Title: Day-120 human telencephalic organoids: proteome of sorted neurons against sorted progenitors [1-292 of 1461]

Human H9 stem cells carrying a SOX2-EGFP knock-in and a synapsin-1 promoter dTomato reporter were differentiated into dorsal forebrain organoids for 120 days. Dissociated cells were then sorted by FACS into dTomato-positive neurons and EGFP-positive progenitors for comparison. By this late stage, progenitors in cortical organoids begin producing glial lineages.

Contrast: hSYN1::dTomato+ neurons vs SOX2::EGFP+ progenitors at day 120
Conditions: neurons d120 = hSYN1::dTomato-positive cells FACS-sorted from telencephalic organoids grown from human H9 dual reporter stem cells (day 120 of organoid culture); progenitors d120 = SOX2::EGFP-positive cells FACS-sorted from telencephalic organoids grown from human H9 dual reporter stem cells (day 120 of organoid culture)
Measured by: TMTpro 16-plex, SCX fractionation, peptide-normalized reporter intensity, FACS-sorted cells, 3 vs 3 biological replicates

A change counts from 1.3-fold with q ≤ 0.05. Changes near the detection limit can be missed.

Of 5764 proteins tested, 728 were higher and 733 lower in “neurons d120” than in “progenitors d120”.

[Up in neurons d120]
{"gene": "BHLHE22", "fold_change": "7.7-fold"}
{"gene": "RCVRN", "fold_change": "6.5-fold"}
{"gene": "ELAPOR1", "fold_change": "5.5-fold"}
{"gene": "CAMK2B", "fold_change": "5.2-fold"}
{"gene": "KLHL29", "fold_change": "5.2-fold"}
{"gene": "SULT4A1", "fold_change": "5-fold"}
{"gene": "SHTN1", "fold_change": "4.1-fold"}
{"gene": "GAP43", "fold_change": "3.8-fold"}
{"gene": "AKAP14", "fold_change": "3.7-fold"}
{"gene": "MAPT", "fold_change": "3.4-fold"}
{"gene": "FHDC1", "fold_change": "3.4-fold"}
{"gene": "ARPP21", "fold_change": "3.3-fold"}
{"gene": "TNIK", "fold_change": "3.1-fold"}
{"gene": "KBTBD6", "fold_change": "3.1-fold"}
{"gene": "SH3GL3", "fold_change": "3.1-fold"}
{"gene": "CRABP2", "fold_change": "3.1-fold"}
{"gene": "ARRB1", "fold_change": "3.1-fold"}
{"gene": "SORL1", "fold_change": "3.1-fold"}
{"gene": "THBS1", "fold_change": "3-fold"}
{"gene": "SNCA", "fold_change": "3-fold"}
{"gene": "YBX2", "fold_change": "3-fold"}
{"gene": "SATB2", "fold_change": "3-fold"}
{"gene": "ARG2", "fold_change": "2.9-fold"}
{"gene": "TCEAL5", "fold_change": "2.8-fold"}
{"gene": "PKIA", "fold_change": "2.8-fold"}
{"gene": "PGAP1", "fold_change": "2.8-fold"}
{"gene": "SFXN3", "fold_change": "2.8-fold"}
{"gene": "SRM", "fold_change": "2.8-fold"}
{"gene": "GRIA2", "fold_change": "2.8-fold"}
{"gene": "SYN1", "fold_change": "2.7-fold"}
{"gene": "DNM1", "fold_change": "2.7-fold"}
{"gene": "ALDH1A1", "fold_change": "2.7-fold"}
{"gene": "ENC1", "fold_change": "2.7-fold"}
{"gene": "PLXNA4", "fold_change": "2.7-fold"}
{"gene": "TIAM2", "fold_change": "2.7-fold"}
{"gene": "NEUROD2", "fold_change": "2.6-fold"}
{"gene": "PHF20L1", "fold_change": "2.6-fold"}
{"gene": "CAMKV", "fold_change": "2.6-fold"}
{"gene": "SH3GL2", "fold_change": "2.6-fold"}
{"gene": "CKMT1A", "fold_change": "2.6-fold"}
{"gene": "STMN2", "fold_change": "2.6-fold"}
{"gene": "JAKMIP1", "fold_change": "2.5-fold"}
{"gene": "HK1", "fold_change": "2.5-fold"}
{"gene": "PLXNA2", "fold_change": "2.5-fold"}
{"gene": "AFAP1", "fold_change": "2.5-fold"}
{"gene": "TBR1", "fold_change": "2.5-fold"}
{"gene": "LMTK3", "fold_change": "2.5-fold"}
{"gene": "OCIAD2", "fold_change": "2.5-fold"}
{"gene": "EPB41L1", "fold_change": "2.4-fold"}
{"gene": "CUX2", "fold_change": "2.4-fold"}
{"gene": "PDK1", "fold_change": "2.4-fold"}
{"gene": "IGSF3", "fold_change": "2.4-fold"}
{"gene": "FABP3", "fold_change": "2.4-fold"}
{"gene": "KIAA0513", "fold_change": "2.4-fold"}
{"gene": "CYGB", "fold_change": "2.4-fold"}
{"gene": "MN1", "fold_change": "2.3-fold"}
{"gene": "TMEM35A", "fold_change": "2.3-fold"}
{"gene": "LMNA", "fold_change": "2.3-fold"}
{"gene": "FAM13A", "fold_change": "2.3-fold"}
{"gene": "ATP6V1G2", "fold_change": "2.3-fold"}
{"gene": "UCHL1", "fold_change": "2.3-fold"}
{"gene": "SHB", "fold_change": "2.3-fold"}
{"gene": "NEFM", "fold_change": "2.3-fold"}
{"gene": "KHDRBS3", "fold_change": "2.3-fold"}
{"gene": "BRSK1", "fold_change": "2.3-fold"}
{"gene": "STX7", "fold_change": "2.2-fold"}
{"gene": "FAM241B", "fold_change": "2.2-fold"}
{"gene": "ZBTB18", "fold_change": "2.2-fold"}
{"gene": "GFOD1", "fold_change": "2.2-fold"}
{"gene": "STXBP1", "fold_change": "2.2-fold"}
{"gene": "GNAI1", "fold_change": "2.2-fold"}
{"gene": "CAMK2A", "fold_change": "2.2-fold"}
{"gene": "FAM117B", "fold_change": "2.2-fold"}
{"gene": "PRKCE", "fold_change": "2.2-fold"}
{"gene": "REEP1", "fold_change": "2.2-fold"}
{"gene": "HEBP2", "fold_change": "2.2-fold"}
{"gene": "COTL1", "fold_change": "2.2-fold"}
{"gene": "AP3B2", "fold_change": "2.2-fold"}
{"gene": "TAGLN3", "fold_change": "2.2-fold"}
{"gene": "MECP2", "fold_change": "2.2-fold"}
{"gene": "IDS", "fold_change": "2.2-fold"}
{"gene": "HSDL1", "fold_change": "2.2-fold"}
{"gene": "CACNB1", "fold_change": "2.1-fold"}
{"gene": "ISLR2", "fold_change": "2.1-fold"}
{"gene": "ACTL6B", "fold_change": "2.1-fold"}
{"gene": "DPY19L1", "fold_change": "2.1-fold"}
{"gene": "PRKX", "fold_change": "2.1-fold"}
{"gene": "MAPRE3", "fold_change": "2.1-fold"}
{"gene": "SNAP91", "fold_change": "2.1-fold"}
{"gene": "ACSL4", "fold_change": "2.1-fold"}
{"gene": "SEZ6L2", "fold_change": "2.1-fold"}
{"gene": "RAB3A", "fold_change": "2.1-fold"}
{"gene": "PAG1", "fold_change": "2.1-fold"}
{"gene": "PTGES", "fold_change": "2.1-fold"}
{"gene": "CXADR", "fold_change": "2.1-fold"}
{"gene": "STX1B", "fold_change": "2.1-fold"}
{"gene": "DLG4", "fold_change": "2.1-fold"}
{"gene": "SLC25A4", "fold_change": "2.1-fold"}
{"gene": "ZC2HC1A", "fold_change": "2.1-fold"}
{"gene": "HOMER1", "fold_change": "2.1-fold"}
{"gene": "CSRP2", "fold_change": "2.1-fold"}
{"gene": "ELAVL2", "fold_change": "2.1-fold"}
{"gene": "PRDM8", "fold_change": "2.1-fold"}
{"gene": "SLC9A7", "fold_change": "2-fold"}
{"gene": "GLRX", "fold_change": "2-fold"}
{"gene": "MAPK8", "fold_change": "2-fold"}
{"gene": "DNAJC6", "fold_change": "2-fold"}
{"gene": "ABHD6", "fold_change": "2-fold"}
{"gene": "DDAH2", "fold_change": "2-fold"}
{"gene": "EEF1A2", "fold_change": "2-fold"}
{"gene": "NAPB", "fold_change": "2-fold"}
{"gene": "SYP", "fold_change": "2-fold"}
{"gene": "CPE", "fold_change": "2-fold"}
{"gene": "RAB39B", "fold_change": "2-fold"}
{"gene": "TTC9", "fold_change": "2-fold"}
{"gene": "CNKSR2", "fold_change": "2-fold"}
{"gene": "GRIA3", "fold_change": "2-fold"}
{"gene": "CYLD", "fold_change": "2-fold"}
{"gene": "FBLL1", "fold_change": "2-fold"}
{"gene": "PLCB1", "fold_change": "2-fold"}
{"gene": "PLPP6", "fold_change": "2-fold"}
{"gene": "VDAC3", "fold_change": "2-fold"}
{"gene": "AK1", "fold_change": "2-fold"}
{"gene": "TMOD2", "fold_change": "1.9-fold"}
{"gene": "NDUFAF4", "fold_change": "1.9-fold"}
{"gene": "CEP170", "fold_change": "1.9-fold"}
{"gene": "EPHA3", "fold_change": "1.9-fold"}
{"gene": "TRIM3", "fold_change": "1.9-fold"}
{"gene": "KIF5C", "fold_change": "1.9-fold"}
{"gene": "HPCAL1", "fold_change": "1.9-fold"}
{"gene": "PPFIA3", "fold_change": "1.9-fold"}
{"gene": "TRIM46", "fold_change": "1.9-fold"}
{"gene": "ATAT1", "fold_change": "1.9-fold"}
{"gene": "HDGFL3", "fold_change": "1.9-fold"}
{"gene": "RTN1", "fold_change": "1.9-fold"}
{"gene": "TAB3", "fold_change": "1.9-fold"}
{"gene": "ZNF608", "fold_change": "1.9-fold"}
{"gene": "CAMK2G", "fold_change": "1.9-fold"}
{"gene": "TSPO", "fold_change": "1.9-fold"}
{"gene": "CEND1", "fold_change": "1.9-fold"}
{"gene": "NEFL", "fold_change": "1.9-fold"}
{"gene": "PTMS", "fold_change": "1.9-fold"}
{"gene": "ARFGEF3", "fold_change": "1.9-fold"}
{"gene": "ELAVL3", "fold_change": "1.9-fold"}
{"gene": "PDE2A", "fold_change": "1.9-fold"}
{"gene": "FAAH", "fold_change": "1.9-fold"}

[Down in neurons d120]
{"gene_name": "OLIG2", "fold_change": "8.1-fold"}
{"gene_name": "SPC25", "fold_change": "6.2-fold"}
{"gene_name": "EGFR", "fold_change": "5.9-fold"}
{"gene_name": "PCLAF", "fold_change": "5.9-fold"}
{"gene_name": "TACC3", "fold_change": "5.4-fold"}
{"gene_name": "PBK", "fold_change": "4.8-fold"}
{"gene_name": "TOP2A", "fold_change": "4.5-fold"}
{"gene_name": "NUSAP1", "fold_change": "4.3-fold"}
{"gene_name": "CENPT", "fold_change": "4.3-fold"}
{"gene_name": "UBE2C", "fold_change": "4-fold"}
{"gene_name": "INCENP", "fold_change": "4-fold"}
{"gene_name": "EOMES", "fold_change": "3.9-fold"}
{"gene_name": "SMC4", "fold_change": "3.9-fold"}
{"gene_name": "KIF4A", "fold_change": "3.8-fold"}
{"gene_name": "KIF22", "fold_change": "3.8-fold"}
{"gene_name": "NDC80", "fold_change": "3.8-fold"}
{"gene_name": "MCM4", "fold_change": "3.8-fold"}
{"gene_name": "PRIM2", "fold_change": "3.7-fold"}
{"gene_name": "SOX9", "fold_change": "3.7-fold"}
{"gene_name": "SMC2", "fold_change": "3.7-fold"}
{"gene_name": "SALL3", "fold_change": "3.6-fold"}
{"gene_name": "DLGAP5", "fold_change": "3.6-fold"}
{"gene_name": "MKI67", "fold_change": "3.6-fold"}
{"gene_name": "AIF1L", "fold_change": "3.5-fold"}
{"gene_name": "KIF11", "fold_change": "3.5-fold"}
{"gene_name": "DHFR", "fold_change": "3.5-fold"}
{"gene_name": "MCM7", "fold_change": "3.5-fold"}
{"gene_name": "MCM3", "fold_change": "3.5-fold"}
{"gene_name": "MCM6", "fold_change": "3.5-fold"}
{"gene_name": "ZEB1", "fold_change": "3.5-fold"}
{"gene_name": "CDK1", "fold_change": "3.4-fold"}
{"gene_name": "UHRF1", "fold_change": "3.4-fold"}
{"gene_name": "IQGAP3", "fold_change": "3.4-fold"}
{"gene_name": "NCAPG", "fold_change": "3.4-fold"}
{"gene_name": "NCAPD2", "fold_change": "3.4-fold"}
{"gene_name": "ARX", "fold_change": "3.4-fold"}
{"gene_name": "HELLS", "fold_change": "3.4-fold"}
{"gene_name": "POLA1", "fold_change": "3.3-fold"}
{"gene_name": "POLA2", "fold_change": "3.3-fold"}
{"gene_name": "MCM5", "fold_change": "3.3-fold"}
{"gene_name": "CCNA2", "fold_change": "3.2-fold"}
{"gene_name": "NUF2", "fold_change": "3.2-fold"}
{"gene_name": "NCAPH2", "fold_change": "3.2-fold"}
{"gene_name": "FANCD2", "fold_change": "3.2-fold"}
{"gene_name": "RRM1", "fold_change": "3.2-fold"}
{"gene_name": "MCM2", "fold_change": "3.2-fold"}
{"gene_name": "PPP1R17", "fold_change": "3.2-fold"}
{"gene_name": "EFHD2", "fold_change": "3.1-fold"}
{"gene_name": "TPX2", "fold_change": "3.1-fold"}
{"gene_name": "PCNA", "fold_change": "3.1-fold"}
{"gene_name": "HAT1", "fold_change": "3.1-fold"}
{"gene_name": "NCAPH", "fold_change": "3.1-fold"}
{"gene_name": "KIFC1", "fold_change": "3.1-fold"}
{"gene_name": "SPC24", "fold_change": "3.1-fold"}
{"gene_name": "FANCI", "fold_change": "3.1-fold"}
{"gene_name": "RADX", "fold_change": "3.1-fold"}
{"gene_name": "RFTN2", "fold_change": "3-fold"}
{"gene_name": "GNG5", "fold_change": "3-fold"}
{"gene_name": "KIF20A", "fold_change": "3-fold"}
{"gene_name": "KIF2C", "fold_change": "3-fold"}
{"gene_name": "HOPX", "fold_change": "2.9-fold"}
{"gene_name": "KIF15", "fold_change": "2.9-fold"}
{"gene_name": "ACBD7", "fold_change": "2.9-fold"}
{"gene_name": "PRIM1", "fold_change": "2.9-fold"}
{"gene_name": "TPPP3", "fold_change": "2.9-fold"}
{"gene_name": "BLM", "fold_change": "2.8-fold"}
{"gene_name": "MAGI1", "fold_change": "2.8-fold"}
{"gene_name": "CHAF1A", "fold_change": "2.8-fold"}
{"gene_name": "WDHD1", "fold_change": "2.8-fold"}
{"gene_name": "GINS3", "fold_change": "2.8-fold"}
{"gene_name": "CENPU", "fold_change": "2.8-fold"}
{"gene_name": "CENPF", "fold_change": "2.8-fold"}
{"gene_name": "MAD2L1", "fold_change": "2.8-fold"}
{"gene_name": "PSMC3IP", "fold_change": "2.8-fold"}
{"gene_name": "CENPM", "fold_change": "2.7-fold"}
{"gene_name": "CDK6", "fold_change": "2.7-fold"}
{"gene_name": "AURKB", "fold_change": "2.7-fold"}
{"gene_name": "TIMELESS", "fold_change": "2.7-fold"}
{"gene_name": "TEAD1", "fold_change": "2.7-fold"}
{"gene_name": "TAP1", "fold_change": "2.7-fold"}
{"gene_name": "CBX2", "fold_change": "2.6-fold"}
{"gene_name": "SALL1", "fold_change": "2.6-fold"}
{"gene_name": "SLC1A3", "fold_change": "2.6-fold"}
{"gene_name": "CHEK1", "fold_change": "2.6-fold"}
{"gene_name": "PRC1", "fold_change": "2.6-fold"}
{"gene_name": "RACGAP1", "fold_change": "2.6-fold"}
{"gene_name": "RRM2", "fold_change": "2.6-fold"}
{"gene_name": "CDCA5", "fold_change": "2.6-fold"}
{"gene_name": "TYMS", "fold_change": "2.5-fold"}
{"gene_name": "GFAP", "fold_change": "2.5-fold"}
{"gene_name": "QKI", "fold_change": "2.5-fold"}
{"gene_name": "HSPB1", "fold_change": "2.5-fold"}
{"gene_name": "CHD7", "fold_change": "2.5-fold"}
{"gene_name": "CHAF1B", "fold_change": "2.5-fold"}
{"gene_name": "SP1", "fold_change": "2.5-fold"}
{"gene_name": "SEPTIN10", "fold_change": "2.4-fold"}
{"gene_name": "TAPBP", "fold_change": "2.4-fold"}
{"gene_name": "WEE1", "fold_change": "2.4-fold"}
{"gene_name": "RB1", "fold_change": "2.4-fold"}
{"gene_name": "NCAPD3", "fold_change": "2.4-fold"}
{"gene_name": "CDCA7L", "fold_change": "2.4-fold"}
{"gene_name": "RNASEH2B", "fold_change": "2.4-fold"}
{"gene_name": "NCAPG2", "fold_change": "2.4-fold"}
{"gene_name": "NEDD1", "fold_change": "2.4-fold"}
{"gene_name": "KIF23", "fold_change": "2.3-fold"}
{"gene_name": "MND1", "fold_change": "2.3-fold"}
{"gene_name": "BCAN", "fold_change": "2.3-fold"}
{"gene_name": "POLD1", "fold_change": "2.3-fold"}
{"gene_name": "GAB1", "fold_change": "2.3-fold"}
{"gene_name": "TRIP13", "fold_change": "2.3-fold"}
{"gene_name": "LIG1", "fold_change": "2.3-fold"}
{"gene_name": "LGALS3", "fold_change": "2.3-fold"}
{"gene_name": "IFI16", "fold_change": "2.3-fold"}
{"gene_name": "IMPACT", "fold_change": "2.3-fold"}
{"gene_name": "TK1", "fold_change": "2.3-fold"}
{"gene_name": "GINS4", "fold_change": "2.2-fold"}
{"gene_name": "NOS1AP", "fold_change": "2.2-fold"}
{"gene_name": "CDKN2C", "fold_change": "2.2-fold"}
{"gene_name": "DBI", "fold_change": "2.2-fold"}
{"gene_name": "TONSL", "fold_change": "2.2-fold"}
{"gene_name": "FLNA", "fold_change": "2.2-fold"}
{"gene_name": "PAX6", "fold_change": "2.2-fold"}
{"gene_name": "GINS1", "fold_change": "2.2-fold"}
{"gene_name": "POLD3", "fold_change": "2.2-fold"}
{"gene_name": "SEMA5B", "fold_change": "2.2-fold"}
{"gene_name": "NES", "fold_change": "2.2-fold"}
{"gene_name": "SPART", "fold_change": "2.2-fold"}
{"gene_name": "ATAD2", "fold_change": "2.2-fold"}
{"gene_name": "POLD2", "fold_change": "2.2-fold"}
{"gene_name": "NECAP2", "fold_change": "2.2-fold"}
{"gene_name": "PDZRN3", "fold_change": "2.1-fold"}
{"gene_name": "CASP6", "fold_change": "2.1-fold"}
{"gene_name": "CXXC5", "fold_change": "2.1-fold"}
{"gene_name": "HAUS4", "fold_change": "2.1-fold"}
{"gene_name": "DUT", "fold_change": "2.1-fold"}
{"gene_name": "AKAP12", "fold_change": "2.1-fold"}
{"gene_name": "NSMCE1", "fold_change": "2.1-fold"}
{"gene_name": "SLC16A1", "fold_change": "2.1-fold"}
{"gene_name": "PHGDH", "fold_change": "2.1-fold"}
{"gene_name": "CDK2", "fold_change": "2.1-fold"}
{"gene_name": "CASP7", "fold_change": "2.1-fold"}
{"gene_name": "LIMA1", "fold_change": "2.1-fold"}
{"gene_name": "VIM", "fold_change": "2.1-fold"}
{"gene_name": "STAT1", "fold_change": "2.1-fold"}
{"gene_name": "KNTC1", "fold_change": "2.1-fold"}
{"gene_name": "HIRIP3", "fold_change": "2.1-fold"}

Progenitors have more OLIG2, EGFR and brevican than neurons, besides proliferation proteins, which points to glial precursors among the late SOX2-positive cells. Neurons have more recoverin, a protein best known from retinal photoreceptors, which suggests that some non-cortical, eye-related cells may be present in these organoids.